## Ergic1, Endoplasmic reticulum-Golgi intermediate compartment protein, Rattus norvegicus

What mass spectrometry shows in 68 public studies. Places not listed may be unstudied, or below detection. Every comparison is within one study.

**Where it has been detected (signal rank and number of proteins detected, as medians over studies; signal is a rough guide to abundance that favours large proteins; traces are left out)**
• prostate  no. 170 of 3900 (1 study)
• atrial cardiomyocytes  no. 270 of 4400 (1 study)
• submandibular gland  no. 350 of 4700 (1 study)
• R28 cells  no. 470 of 4200 (1 study)
• Sertoli cells  no. 600 of 4400 (1 study)
• primitive heart tube  no. 800 of 7100 (1 study)
• cortical neurons  no. 550 of 3300 (2 studies, 380 to 730)
• INS-1E cells  no. 820 of 6300 (2 studies, 710 to 920)
• glomerulus  no. 990 of 6200 (1 study)
• bone marrow mesenchymal stromal cells  no. 1100 of 7300 (1 study)
• heart primordium  no. 1100 of 7200 (1 study)
• RCS cells  no. 840 of 3400 (1 study)
• cardiomyocyte-neuron co-culture  no. 830 of 2500 (1 study)
• frontal cortex  no. 1300 of 5800 (2 studies)
• liver  no. 1100 of 3700 (7 studies, 700 to 2000)
• kidney tubules  no. 1400 of 5900 (1 study)
• biotube graft  no. 800 of 1600 (1 study)
• cardiac fibroblasts  no. 1100 of 2800 (1 study)
• cochlea  no. 950 of 2000 (1 study)
• primary hepatocytes  no. 1000 of 2200 (1 study)
• oligodendrocyte precursor cells  no. 1300 of 3400 (1 study)
• cardiomyocytes  no. 1600 of 4200 (2 studies, 1500 to 1600)
• brain  no. 1500 of 3900 (3 studies, 1400 to 2500)
• cultured neuronal cells  no. 2000 of 6300 (1 study)
• medial amygdala  no. 1700 of 4500 (1 study)
• right atrium  no. 2000 of 5700 (1 study)
• lung  no. 2300 of 7600 (2 studies, 2100 to 2500)
• left atrium  no. 2100 of 5600 (1 study)
• cerebral cortex  no. 1800 of 3900 (1 study)
• PC12 cells  no. 1700 of 3600 (1 study)
• hippocampus  no. 2000 of 4600 (8 studies, middle half 1900 to 2200)
• heart  no. 2200 of 5500 (4 studies, 2000 to 2600)
• heart left ventricle  no. 1800 of 3400 (3 studies, 1400 to 1900)
• right ventricle  no. 2300 of 5300 (1 study)
• left ventricle  no. 2300 of 5400 (1 study)
• spinal cord  no. 2600 of 6700 (2 studies, 2000 to 3300)
• INS-1 cells  no. 2300 of 5000 (1 study)
• kidney  no. 2900 of 7600 (2 studies, 2000 to 3900)
• spermatids  no. 2200 of 4200 (1 study)
• neocortex  no. 2000 of 3300 (1 study)
• nucleus accumbens  no. 2700 of 5900 (2 studies, 2500 to 2800)
• cerebellum molecular layer  no. 2500 of 5100 (1 study)
• spermatocytes  no. 2300 of 4300 (1 study)
• astrocytes  no. 2100 of 3700 (1 study)
• NR8383 cells  no. 2800 of 6000 (1 study)
• cerebellar white matter  no. 2500 of 4900 (1 study)
• neurointermediate lobe of pituitary  no. 3100 of 7400 (2 studies, 2200 to 4000)
• medial prefrontal cortex  no. 2400 of 4500 (1 study)
• thymus  no. 2500 of 3800 (1 study)

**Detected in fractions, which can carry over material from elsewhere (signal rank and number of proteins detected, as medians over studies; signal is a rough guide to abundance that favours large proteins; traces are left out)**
• INS-1E cells, membranes  no. 370 of 9300 (1 study)
• INS-1E cells, nucleus  no. 980 of 9300 (1 study)
• brain, synaptic vesicles  no. 590 of 3200 (1 study)
• frontal cortex, synaptosomes  no. 880 of 6700 (1 study)
• liver, microsomes  no. 820 of 5400 (1 study)
• L6 myoblasts, membranes  no. 900 of 6200 (1 study)

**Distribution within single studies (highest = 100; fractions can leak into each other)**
• lung 100, kidney 36, testis 26
• tumor cell spheroids 100, angiotumoroids 46, microvascular fragment spheroids 39
• fractions of INS-1E cells: membranes 100, nucleus 49, whole 46, cytoplasm 2

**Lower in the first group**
• angiotumoroid (tumor cells plus microvascular fragments) vs tumor cell spheroid — angiotumoroids of primary rat breast tumor cells co-cultured with adipose-derived microvascular fragments in low-attachment culture vs spheroids of primary rat breast tumor cells grown in low-attachment culture — 2.1× (n=4)

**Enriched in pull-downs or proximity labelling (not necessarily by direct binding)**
• AKAP2 immunoprecipitation vs control IgG — anti-AKAP2 immunoprecipitations from primary rat cardiac fibroblasts — 2.2× (n=3)

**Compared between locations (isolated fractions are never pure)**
• cardiac fibroblasts vs cardiomyocytes — Rattus norvegicus — 1.7× higher (n=3)
• cytoplasm vs total lysate — Rattus norvegicus INS-1E cells — 34× lower (n=3)
• membrane fraction vs total lysate — Rattus norvegicus INS-1E cells — 1.7× higher (n=3)
• lung vs kidney — Rattus norvegicus — 2.6× higher (n=4)